## Escherichia coli gutQ – Arabinose 5-phosphate isomerase GutQ [P17115]

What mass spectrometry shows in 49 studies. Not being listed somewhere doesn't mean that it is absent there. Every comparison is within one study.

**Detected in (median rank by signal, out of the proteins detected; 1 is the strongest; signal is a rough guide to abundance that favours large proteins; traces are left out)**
  cultured cells (Escherichia coli with Escherichia virus T7) [no. 960 of 2700 (1 study)]
  cultured cells [no. 960 of 1900 (42 studies, middle half 740 to 1000)]
  biofilm [no. 1300 of 2400 (1 study)]
  cultured cells (Escherichia coli with Escherichia phage hildybeyeler) [no. 1300 of 2400 (1 study)]

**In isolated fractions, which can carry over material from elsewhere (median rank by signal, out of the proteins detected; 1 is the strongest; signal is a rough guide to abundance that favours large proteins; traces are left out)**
  cultured cells, 50S ribosomal subunits [no. 120 of 560 (1 study)]
  cultured cells, soluble high molecular weight fraction [no. 470 of 1800 (1 study)]

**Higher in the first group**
  evolved K4Me2 vs K4e parental strain, in engineered formatotrophic Escherichia coli K4 strains: 4.9x (n=3)

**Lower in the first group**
  90 min outgrowth vs stationary phase (0 min), in Escherichia coli K-12 cells growing in LB: 1.6x (n=2)

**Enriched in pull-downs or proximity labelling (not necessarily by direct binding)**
  PL5 probe enrichment vs DMSO, in probe-labelled proteins enriched from live Escherichia coli K12 ΔpdxJ cells: 2.5x (n=3)